Title: Codanin 1 (Cdan1), Rattus norvegicus

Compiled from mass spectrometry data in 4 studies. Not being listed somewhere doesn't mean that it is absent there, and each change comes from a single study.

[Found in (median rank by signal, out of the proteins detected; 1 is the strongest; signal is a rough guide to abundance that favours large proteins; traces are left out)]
  INS-1E cells	rank 2800 of 10000 (1 study)
  RCS cells	rank 2300 of 3400 (1 study)
  primitive heart tube	rank 3700 of 7100 (1 study)
  heart primordium	rank 4000 of 7200 (1 study)

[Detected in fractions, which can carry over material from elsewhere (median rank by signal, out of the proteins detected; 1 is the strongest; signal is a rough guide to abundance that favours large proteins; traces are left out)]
  INS-1E cells, cytoplasm	rank 1300 of 6800 (1 study)

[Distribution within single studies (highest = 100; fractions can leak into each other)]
  fractions of INS-1E cells: cytoplasm 100, whole 30, nucleus 10, membranes 8

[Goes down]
  3 days of differentiation vs undifferentiated myoblasts [membrane-enriched fraction of rat L6 myoblast cell line differentiated into myotubes]: 1.6× (n=3)
  7-day myotubes vs undifferentiated myoblasts [membrane-enriched fraction of rat L6 myoblast cell line differentiated into myotubes]: 2.1× (n=3)
  Torin1 vs untreated, wild type [rat RCS chondrosarcoma cells]: 1.5× (n=4)

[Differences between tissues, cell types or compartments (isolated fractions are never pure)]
  cytoplasm vs total lysate [Rattus norvegicus INS-1E cells]: 2.5× higher (n=3)
  membrane fraction vs total lysate [Rattus norvegicus INS-1E cells]: 4.8× lower (n=3)
  nucleus vs total lysate [Rattus norvegicus INS-1E cells]: 3.1× lower (n=3)